## DG 16:0_20:3

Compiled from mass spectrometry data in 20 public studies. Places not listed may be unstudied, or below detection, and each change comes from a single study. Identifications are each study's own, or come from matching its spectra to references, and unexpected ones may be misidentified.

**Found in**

liver (Mus musculus): 4 studies
blood plasma (Homo sapiens): 2 studies
basal ganglia (Mus musculus): 2 studies
cerebellum (Mus musculus): 2 studies
hippocampus (Mus musculus): 2 studies
hypothalamus (Mus musculus): 2 studies
medulla (Mus musculus): 2 studies
midbrain (Mus musculus): 2 studies
olfactory bulb (Mus musculus): 2 studies
pons (Mus musculus): 2 studies
thalamus (Mus musculus): 2 studies
lung (Mus musculus): 2 studies
17CM98 cells (Canis lupus familiaris): 1 study
Abram cells (Canis lupus familiaris): 1 study
Bliley cells (Canis lupus familiaris): 1 study
CML10C2 cells (Canis lupus familiaris): 1 study
CML6M cells (Canis lupus familiaris): 1 study
CMT12 cells (Canis lupus familiaris): 1 study
CMT27 cells (Canis lupus familiaris): 1 study
CTAC cells (Canis lupus familiaris): 1 study
Cindy-HSA cells (Canis lupus familiaris): 1 study
D17 cells (Canis lupus familiaris): 1 study
DH82 cells (Canis lupus familiaris): 1 study
Gracie cells (Canis lupus familiaris): 1 study
HMPOS cells (Canis lupus familiaris): 1 study
Jones cells (Canis lupus familiaris): 1 study
McKinley cells (Canis lupus familiaris): 1 study
Moresco cells (Canis lupus familiaris): 1 study
OS24 cells (Canis lupus familiaris): 1 study
OSA8 cells (Canis lupus familiaris): 1 study
PARKS cells (Canis lupus familiaris): 1 study
SB cells (Canis lupus familiaris): 1 study
STSA-1 cells (Canis lupus familiaris): 1 study
Tyler1 cells (Canis lupus familiaris): 1 study
Tyler2 cells (Canis lupus familiaris): 1 study
Yamane cells (Canis lupus familiaris): 1 study
tongue (Homo sapiens): 1 study
subcutaneous adipose tissue (Homo sapiens): 1 study
visceral adipose tissue (Homo sapiens): 1 study
adipose stem cells (Homo sapiens): 1 study
superior frontal grey matter (Homo sapiens): 1 study
superior frontal white matter (Homo sapiens): 1 study
superior parietal grey matter (Homo sapiens): 1 study
superior parietal white matter (Homo sapiens): 1 study
MCF-7 cells (Homo sapiens): 1 study
T-47D cells (Homo sapiens): 1 study
eye (Mus musculus): 1 study
testis (Mus musculus): 1 study
bone marrow-derived macrophages (Mus musculus): 1 study
liver tumor (Mus musculus): 1 study
cerebral cortex (Mus musculus): 1 study
lung (Mus musculus with Mycobacterium tuberculosis): 1 study
CD8+ T cells (Mus musculus): 1 study
mPDAC1 cells (Mus musculus): 1 study
pancreatic cancer cells (Mus musculus): 1 study
brain (Mus musculus): 1 study

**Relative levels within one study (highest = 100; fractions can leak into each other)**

Mus musculus: medulla 100, pons 80, cerebellum 60, thalamus 50, down to hippocampus 19

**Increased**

diabetic kidney disease vs healthy control [blood plasma of adult human donors]: 1.9x (n=15)
TLR3 ligand (48 h) vs untreated [bone marrow-derived macrophages from male C57BL/6J mice]: 2.3x (n=4)
TLR4 ligand (24 h) vs untreated [bone marrow-derived macrophages differentiated in culture from C57BL/6J mice]: quantified only in TLR4 24 h (n=4)
TLR3 ligand (48 h) vs untreated [bone marrow-derived macrophages from C57BL/6J mice]: 1.5x (n=4)
TLR4 ligand (48 h) vs untreated [bone marrow-derived macrophages from C57BL/6J mice]: 1.6x (n=4)
TLR7 ligand (48 h) vs untreated [bone marrow-derived macrophages from C57BL/6J mice]: 1.7x (n=4)
TLR9 ligand (48 h) vs untreated [bone marrow-derived macrophages from C57BL/6J mice]: 1.6x (n=4)
TLR4 ligand (48 h) vs untreated, in MyD88 knockout [bone marrow-derived macrophages from C57BL/6J mice]: 1.6x (n=4)
interferon-gamma vs untreated, in IFNAR knockout cells [bone marrow-derived macrophages from C57BL/6J mice, IFNAR knockout]: 1.5x (n=4)
chronic 10% CCl4 vs olive oil control [liver of adult male mice]: 1.9x (n=6)
giredestrant (1 nM, 7 days) vs DMSO [human MCF-7 breast cancer cells]: 1.7x (n=4)
giredestrant plus palbociclib (7 days) vs DMSO [human MCF-7 breast cancer cells]: 2.2x (n=4)
alpha-eleostearic acid (50 uM, 24 h) vs vehicle, in RPMI [mouse pancreatic ductal adenocarcinoma mPDAC1 cells cultured in RPMI]: 3.5x (n=3)
alpha-eleostearic acid (50 uM, 24 h) vs vehicle, in TIFM plus arginine [mouse pancreatic ductal adenocarcinoma mPDAC1 cells cultured in TIFM supplemented with arginine (1.149 mM)]: 1.8x (n=3)
tung oil-BSA vs fatty acid-free BSA, cells in TIFM [mouse mPDAC1 pancreatic cancer cells cultured in TIFM (tumor interstitial fluid medium)]: 2.5x (n=3)
giredestrant plus palbociclib (7 days) vs DMSO [human T-47D breast cancer cells]: 1.6x (n=4)

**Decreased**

phosphoethanolamine (1 day) vs control medium [activated OT-I CD8+ T cells from mice expanded in culture]: 5.5x (n=5)
phosphoethanolamine (3 days) vs control medium [activated OT-I CD8+ T cells from mice expanded in culture]: 6.4x (n=5)
phosphoethanolamine (5 days) vs control medium [activated OT-I CD8+ T cells from mice expanded in culture]: 7.6x (n=5)
4 weeks after Mycobacterium tuberculosis infection vs uninfected [lung of adult female BALB/c mice]: 1.6x (n=6)
12 weeks after Mycobacterium tuberculosis infection vs uninfected [lung of adult female BALB/c mice]: 1.5x (n=5)

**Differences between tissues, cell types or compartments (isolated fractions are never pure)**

cerebellum vs cerebral cortex [brain regions of 92-week-old wild-type C57BL/6N mice]: 2.4x higher (n=16)